## Chlamydomonas reinhardtii PSRP3 Plastid-specific ribosomal protein 3___(1 of 1) K19032 - 30S ribosomal protein 3 (PSRP3)

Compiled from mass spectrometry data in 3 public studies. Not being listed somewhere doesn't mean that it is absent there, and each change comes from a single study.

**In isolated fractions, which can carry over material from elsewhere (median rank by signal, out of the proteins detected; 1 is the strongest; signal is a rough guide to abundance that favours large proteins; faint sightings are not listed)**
chloroplasts, thylakoid membranes [no. 110 of 380 (1 study)]

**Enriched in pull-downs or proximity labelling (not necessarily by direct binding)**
anti-HA pull-downs from Chlamydomonas reinhardtii cells; HA-tagged uS3 pull-down (chloramphenicol) vs wild-type untagged control pull-down: 19x (n=3)

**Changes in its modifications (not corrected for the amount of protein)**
S120 phosphorylation (CHLRE_02g083950v5): Chlamydomonas reinhardtii cells grown photoautotrophically in TP medium (strains CC-124, CC-125 and CC-4375 IFT46::YFP); high light for 24 h vs normal light: 16x lower (n=12)